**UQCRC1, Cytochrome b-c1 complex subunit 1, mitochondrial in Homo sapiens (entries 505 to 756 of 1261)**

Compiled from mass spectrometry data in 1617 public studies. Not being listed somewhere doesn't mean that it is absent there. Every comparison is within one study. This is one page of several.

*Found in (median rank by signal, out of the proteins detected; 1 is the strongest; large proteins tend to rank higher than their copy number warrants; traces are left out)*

- NCI-H2030 cells: no. 620 of 5600 (2 studies, 450 to 780)
- medulla oblongata: no. 440 of 2900 (1 study)
- SUIT-2 cells: no. 390 of 2300 (2 studies, 320 to 470)
- K562 cells: no. 630 of 5900 (24 studies, middle half 400 to 910)
- UT-7 cells: no. 630 of 5900 (1 study)
- TEX cells: no. 680 of 6800 (1 study)
- intestinal epithelial cell monolayers: no. 610 of 5500 (1 study)
- KBM-7 cells: no. 720 of 7500 (1 study)
- lymphoblastoid cells: no. 500 of 3600 (2 studies, 350 to 640)
- peripheral blood mononuclear cells: no. 640 of 5900 (5 studies, 350 to 2300)
- Huh1 cells: no. 640 of 5900 (2 studies, 480 to 790)
- Ishikawa cells: no. 610 of 5400 (2 studies, 320 to 900)
- skin: no. 450 of 2900 (13 studies, middle half 360 to 520)
- esophageal epithelium: no. 420 of 2500 (1 study)
- MM6 cells: no. 640 of 5900 (1 study)
- ECRF24 cells: no. 480 of 3300 (1 study)
- HSB-2 cells: no. 480 of 3300 (1 study)
- HMy2.C1R cells: no. 740 of 7700 (1 study)
- cervical squamous cell carcinoma cells: no. 670 of 6300 (1 study)
- JeKo-1 cells: no. 630 of 5500 (1 study)
- BT-20 cells: no. 650 of 6000 (2 studies, 470 to 840)
- GP2d cells: no. 660 of 6200 (1 study)
- HUVEC: no. 660 of 6000 (7 studies, 520 to 1400)
- MM.1S cells: no. 640 of 5600 (8 studies, middle half 560 to 890)
- NCI-H838 cells: no. 480 of 3100 (1 study)
- internal thoracic artery endothelial cells: no. 470 of 3000 (1 study)
- IGROV1 cells: no. 610 of 5200 (1 study)
- GSC456 glioblastoma stem cells: no. 710 of 7000 (1 study)
- NCH82 cells: no. 440 of 2600 (1 study)
- SNU-C5 cells (Homo sapiens with Escherichia coli): no. 820 of 9100 (1 study)
- IMR-32 cells: no. 480 of 3200 (1 study)
- OCI-AML3 cells: no. 560 of 4300 (3 studies, 390 to 940)
- patient-derived glioblastoma cells: no. 550 of 4100 (1 study)
- A375R cells: no. 650 of 5600 (1 study)
- H226 cells: no. 480 of 3100 (1 study)
- OCI-Ly1 cells: no. 770 of 7900 (1 study)
- iPSC-derived retinal pigment epithelium: no. 750 of 7600 (1 study)
- RPTEC/TERT1 cells: no. 500 of 3300 (2 studies)
- white matter: no. 390 of 2000 (6 studies, 150 to 480)
- mitral valve: no. 380 of 1900 (2 studies, 320 to 430)
- BPH1 cells: no. 340 of 1600 (1 study)
- AC16 cells (Homo sapiens with Severe acute respiratory syndrome coronavirus 2): no. 570 of 4400 (1 study)
- LPS141 cells: no. 710 of 6600 (1 study)
- T cells: no. 530 of 3700 (7 studies, 290 to 1300)
- ACHN cells: no. 510 of 3400 (1 study)
- infrarenal aorta: no. 420 of 2300 (1 study)
- trophectoderm-like cells: no. 810 of 8600 (1 study)
- ventricular zone: no. 440 of 2600 (1 study)
- embryonic stem cells: no. 740 of 7100 (6 studies, 260 to 1500)
- hCMEC/D3 cells: no. 650 of 5500 (2 studies, 490 to 810)
- subcutaneous adipose tissue: no. 490 of 3100 (4 studies, 180 to 820)
- MDA-MB-468 cells: no. 660 of 5600 (5 studies, 380 to 1400)
- P12-ICHIKAWA cells: no. 510 of 3300 (1 study)
- OMM2.5 cells: no. 510 of 3400 (1 study)
- SK-MEL-2 cells: no. 720 of 6600 (1 study)
- SGBS preadipocytes: no. 450 of 2600 (1 study)
- CD8+ CAR-T cells: no. 710 of 6400 (1 study)
- SK-N-BE(2)-C cells: no. 610 of 4700 (1 study)
- tumor pericytes: no. 670 of 5600 (1 study)
- breast cell lines: no. 430 of 2300 (1 study)
- KCNR cells: no. 830 of 8700 (1 study)
- Mast97 cells: no. 840 of 8700 (1 study)
- organotypic epidermis: no. 740 of 6700 (1 study)
- oral squamous cell carcinoma: no. 610 of 4600 (1 study)
- SW480 cells: no. 730 of 6500 (9 studies, middle half 530 to 1000)
- MOLT-16 cells: no. 520 of 3400 (1 study)
- BJ-5ta cells: no. 720 of 6400 (1 study)
- neuroblastoma cells: no. 560 of 3800 (1 study)
- lung airway cells: no. 350 of 1500 (1 study)
- keratinocytes: no. 580 of 4100 (6 studies, 180 to 730)
- MKN cells: no. 430 of 2200 (1 study)
- CHP-212 cells: no. 400 of 1900 (1 study)
- esophagus: no. 480 of 2800 (6 studies, 350 to 890)
- Jurkat cells: no. 720 of 6200 (17 studies, middle half 500 to 1400)
- midbrain organoids: no. 610 of 4400 (2 studies, 520 to 690)
- SUP-T1 cells: no. 480 of 2700 (2 studies, 440 to 510)
- MDA-MB-231 cells: no. 620 of 4500 (37 studies, middle half 470 to 980)
- honeycomb cyst airway: no. 550 of 3500 (1 study)
- Mono-Mac-6 cells: no. 710 of 6000 (1 study)
- pancreatic stellate cells: no. 600 of 4200 (1 study)
- RS4;11 cells: no. 700 of 5800 (1 study)
- CCRF-CEM cells: no. 560 of 3600 (1 study)
- Capan-2 cells: no. 460 of 2400 (3 studies, 440 to 480)
- BE(2)-C cells: no. 690 of 5400 (2 studies, 610 to 760)
- HPAC cells: no. 460 of 2400 (3 studies, 380 to 820)
- cerebral thrombus: no. 220 of 530 (1 study)
- HCCLM3 cells: no. 720 of 5800 (1 study)
- tonsil: no. 560 of 3600 (2 studies, 400 to 720)
- low-density neutrophils: no. 540 of 3200 (1 study)
- BT-549 cells: no. 720 of 5900 (4 studies, 410 to 940)
- hepatic progenitor cells: no. 550 of 3400 (1 study)
- Hep3B2.1-7 cells: no. 760 of 6600 (1 study)
- iPSC-derived astrocytes (Homo sapiens with JC polyomavirus): no. 820 of 7600 (1 study)
- SW1990 cells: no. 790 of 7000 (1 study)
- HEK293T cells (Homo sapiens with Human immunodeficiency virus 2): no. 270 of 810 (1 study)
- breast: no. 450 of 2300 (6 studies, 250 to 920)
- intestine: no. 460 of 2400 (2 studies, 81 to 840)
- iPSC-derived dopaminergic neurons: no. 890 of 8800 (1 study)
- urothelial tumoroids: no. 590 of 3800 (1 study)
- nasal mucosa: no. 470 of 2400 (2 studies, 340 to 590)
- HK-2 cells (Homo sapiens with Severe acute respiratory syndrome coronavirus 2): no. 630 of 4300 (1 study)
- skeletal muscle myotubes: no. 560 of 3400 (2 studies, 540 to 580)
- anterior lens capsule: no. 700 of 5500 (1 study)
- urothelial cells (Homo sapiens with BK polyomavirus): no. 830 of 7500 (1 study)
- lung: no. 530 of 3100 (11 studies, middle half 490 to 800)
- SNU-C5 cells: no. 850 of 8000 (1 study)
- meningioma: no. 380 of 1600 (2 studies, 320 to 440)
- HPNE cells: no. 670 of 4900 (1 study)
- brain organoids (Homo sapiens with Oropouche virus): no. 700 of 5200 (1 study)
- pericytes (Homo sapiens with Human immunodeficiency virus 1 with Severe acute respiratory syndrome coronavirus 2): no. 780 of 6500 (1 study)
- HaCaT cells: no. 460 of 2300 (10 studies, middle half 390 to 560)
- breast lobules: no. 290 of 900 (1 study)
- iPSC-derived cortical neurons: no. 710 of 5500 (2 studies, 610 to 820)
- cerebral organoids: no. 710 of 5400 (9 studies, middle half 600 to 750)
- appendix: no. 440 of 2000 (1 study)
- pericytes (Homo sapiens with Severe acute respiratory syndrome coronavirus 2): no. 780 of 6500 (1 study)
- SK-BR-3 cells: no. 720 of 5600 (3 studies, 320 to 2100)
- HFF-1 cells (Homo sapiens with Human betaherpesvirus 5): no. 690 of 5100 (1 study)
- urothelial cells: no. 840 of 7500 (1 study)
- pluripotent stem cells: no. 730 of 5600 (1 study)
- pancreatic β-like cell spheroids: no. 480 of 2400 (1 study)
- sonicate fluid: no. 510 of 2700 (1 study)
- HFF-1 cells: no. 670 of 4700 (4 studies, 580 to 900)
- neural stem cell spheroids: no. 510 of 2600 (1 study)
- thyroid: no. 440 of 1900 (3 studies, 240 to 440)
- HT-1080 cells: no. 710 of 5000 (5 studies, 400 to 950)
- fibroblasts: no. 760 of 5700 (6 studies, 370 to 1500)
- endothelial cells: no. 660 of 4300 (1 study)
- mature scar: no. 380 of 1400 (1 study)
- BeWo b30 cells: no. 640 of 4000 (1 study)
- intracellular in epithelial cells (Pseudomonas aeruginosa with Homo sapiens): no. 660 of 4200 (1 study)
- OSU-CLL cells: no. 290 of 840 (1 study)
- bone marrow mesenchymal stem cells: no. 640 of 4000 (3 studies, 540 to 1300)
- H1975 cells: no. 560 of 3000 (1 study)
- thoracic aorta: no. 840 of 6800 (1 study)
- epidermal keratinocytes: no. 550 of 2900 (3 studies, 200 to 780)
- cytotrophoblast progenitor cells: no. 550 of 2900 (1 study)
- NIH:OVCAR-3 cells: no. 720 of 4900 (1 study)
- HFFF-TERT fibroblasts (Homo sapiens with human cytomegalovirus): no. 770 of 5800 (1 study)
- bone marrow stromal cells: no. 540 of 2800 (2 studies, 48 to 1000)
- platelets: no. 570 of 3100 (7 studies, 420 to 930)
- ERα-CALUX cells: no. 700 of 4700 (1 study)
- MEL202 R625G-DEG cells: no. 910 of 7900 (1 study)
- IMR-90 cells: no. 890 of 7500 (1 study)
- MAST109 cells: no. 960 of 8700 (1 study)
- H4 neuroglioma cells: no. 610 of 3500 (1 study)
- HMC3 cells: no. 930 of 8100 (2 studies, 500 to 1400)
- ACH-3P cells: no. 530 of 2600 (1 study)
- RPE1 cells: no. 570 of 3000 (5 studies, 470 to 840)
- OVSAHO cells: no. 730 of 5000 (1 study)
- HCT-15 cells: no. 800 of 5900 (2 studies, 690 to 900)
- pancreatic cancer cell lines: no. 620 of 3500 (1 study)
- neurons: no. 790 of 5800 (1 study)
- fibroblasts (Homo sapiens with human cytomegalovirus): no. 850 of 6600 (1 study)
- HFF cells infected with parasites (Toxoplasma gondii with Homo sapiens): no. 660 of 4000 (1 study)
- HPB-ALL cells: no. 590 of 3200 (1 study)
- renal proximal tubular epithelial cells: no. 910 of 7500 (1 study)
- testicular peritubular cells: no. 530 of 2600 (2 studies, 520 to 540)
- MIA PaCa-2 cells: no. 760 of 5100 (13 studies, middle half 420 to 920)
- iPSC-derived endothelial cells: no. 870 of 6700 (1 study)
- MFM223 and MDA-MB-231 cells: no. 890 of 6900 (1 study)
- skeletal muscle organoids: no. 320 of 920 (1 study)
- SK-MEL-239 cells: no. 740 of 4700 (1 study)
- metastatic pancreatic ductal adenocarcinoma tumor: no. 900 of 7000 (1 study)
- HPDE cells: no. 550 of 2500 (1 study)
- Caki-2 cells: no. 630 of 3300 (1 study)
- SH-SY5Y cells: no. 930 of 7100 (15 studies, middle half 740 to 1100)
- renal proximal tubular epithelial cells (Homo sapiens with BK polyomavirus): no. 960 of 7500 (1 study)
- Panc 10.05 cells: no. 820 of 5500 (1 study)
- U1 cells (Homo sapiens with Human immunodeficiency virus 1): no. 890 of 6400 (1 study)
- MOLT-4 cells: no. 830 of 5600 (2 studies, 470 to 1200)
- EGI-1 cells: no. 840 of 5800 (1 study)
- KM12L4a cells: no. 840 of 5600 (1 study)
- PEER cells: no. 650 of 3400 (1 study)
- coronary artery smooth muscle cells: no. 670 of 3600 (2 studies, 600 to 740)
- bone marrow mesenchymal stromal cells: no. 780 of 4800 (2 studies, 750 to 800)
- EA.hy926 cells: no. 990 of 7900 (2 studies, 660 to 1300)
- skin fibroblasts: no. 720 of 4100 (9 studies, middle half 630 to 810)
- double-positive cells: no. 850 of 5800 (1 study)
- SKOV3-IP1 cells: no. 890 of 6300 (1 study)
- anus: no. 570 of 2600 (1 study)
- NCM460 cells: no. 410 of 1300 (1 study)
- glomerulus: no. 480 of 1800 (5 studies, 240 to 700)
- intrahepatic cholangiocarcinoma cell lines: no. 580 of 2700 (1 study)
- blood platelets: no. 580 of 2600 (4 studies, 390 to 1200)
- PC-3 and PC-3M cells: no. 580 of 2600 (1 study)
- synovial membrane: no. 950 of 7000 (1 study)
- LP-1 cells: no. 1000 of 8100 (1 study)
- SW620 cells: no. 810 of 5000 (6 studies, 390 to 1300)
- RMG-1 cells: no. 580 of 2500 (1 study)
- T-ALL cells: no. 790 of 4800 (2 studies, 440 to 1100)
- 2102Ep cells: no. 650 of 3200 (1 study)
- mural thrombus: no. 480 of 1700 (1 study)
- HFF-1 cells (Homo sapiens with Monkeypox virus): no. 630 of 3000 (1 study)
- glomeruli: no. 460 of 1600 (3 studies, 400 to 510)
- HAP1 cells: no. 970 of 7000 (12 studies, middle half 580 to 1700)
- decidua: no. 510 of 1900 (1 study)
- C1R cells: no. 560 of 2200 (1 study)
- SiHa cells (Homo sapiens with Human papillomavirus type 16): no. 740 of 3900 (1 study)
- BT-474 cells: no. 900 of 5800 (4 studies, 340 to 2500)
- CD8+ T cells: no. 580 of 2400 (4 studies, 400 to 720)
- intervertebral disc: no. 440 of 1400 (1 study)
- H9 embryonic stem cells: no. 800 of 4600 (1 study)
- frontal lobe: no. 650 of 3000 (1 study)
- cartilage chondrocytes: no. 660 of 3100 (1 study)
- dental pulp: no. 350 of 870 (1 study)
- aortic valve: no. 740 of 3800 (1 study)
- DU145 cells: no. 950 of 6200 (2 studies, 780 to 1100)
- chorionic villi: no. 410 of 1100 (2 studies, 300 to 520)
- NLF cells: no. 730 of 3600 (1 study)
- SeAx cells: no. 720 of 3500 (1 study)
- U937 cells: no. 890 of 5400 (6 studies, 540 to 1100)
- gingiva: no. 460 of 1400 (1 study)
- BEAS-2B cells: no. 610 of 2500 (3 studies, 440 to 630)
- CaOV3 cells: no. 870 of 5000 (1 study)
- OVCAR-8 cells: no. 960 of 6000 (3 studies, 420 to 1600)
- NCI-H1568 cells: no. 1000 of 7200 (1 study)
- exocrine pancreas parenchyma: no. 610 of 2500 (1 study)
- pancreatic ductal adenocarcinoma cells: no. 470 of 1400 (1 study)
- HFFF2 cells (Homo sapiens with Human betaherpesvirus 5): no. 1000 of 6800 (1 study)
- tumor: no. 980 of 6200 (1 study)
- JSQ-3 cells: no. 710 of 3300 (1 study)
- dermal fibroblasts: no. 920 of 5300 (10 studies, middle half 700 to 1200)
- LOUCY cells: no. 760 of 3600 (1 study)
- mesenchymal stem cells: no. 880 of 4800 (4 studies, 510 to 2100)
- adipose-derived stem cells: no. 700 of 3100 (1 study)
- lymphoma cell lines: no. 1200 of 9100 (1 study)
- intermediate monocytes: no. 810 of 4100 (1 study)
- low-grade serous ovarian carcinoma cell lines: no. 940 of 5500 (1 study)
- DAOY cells: no. 980 of 5900 (2 studies, 900 to 1100)
- NALM-6 cells: no. 1200 of 8100 (1 study)
- fibroblasts (Homo sapiens with Human betaherpesvirus 5): no. 1100 of 6900 (1 study)
- differentiated SH-SY5Y cells: no. 470 of 1300 (1 study)
- AML cells: no. 990 of 5800 (4 studies, 240 to 1500)
- SNU-387 cells: no. 1000 of 6300 (2 studies, 470 to 1600)
- trigeminal ganglion: no. 620 of 2300 (1 study)
- teratoma: no. 760 of 3400 (1 study)
- T2 cells: no. 900 of 4700 (1 study)
- MO3.13 cells: no. 560 of 1800 (4 studies, 410 to 710)
- 786-O cells: no. 430 of 1100 (4 studies, 76 to 570)
- colon cancer cells: no. 1000 of 6100 (1 study)
- placenta: no. 520 of 1600 (3 studies, 240 to 790)
- MelJuSo cells: no. 940 of 5000 (2 studies, 540 to 1300)
- thrombus: no. 560 of 1800 (2 studies, 430 to 690)
- lung endothelial cells: no. 1200 of 8500 (1 study)
- HFFF-TERT fibroblasts (Homo sapiens with Human betaherpesvirus 5): no. 1100 of 7000 (2 studies, 1000 to 1200)
- RC-K8 cells: no. 1200 of 7800 (1 study)
- coronary artery endothelial cells: no. 840 of 3900 (4 studies, 580 to 1100)
- low-grade serous ovarian cancer cells: no. 790 of 3400 (1 study)
- aortic smooth muscle cells: no. 980 of 5300 (1 study)
- RCC4 cells: no. 1100 of 6300 (1 study)
- HFFF2 cells: no. 1100 of 6700 (1 study)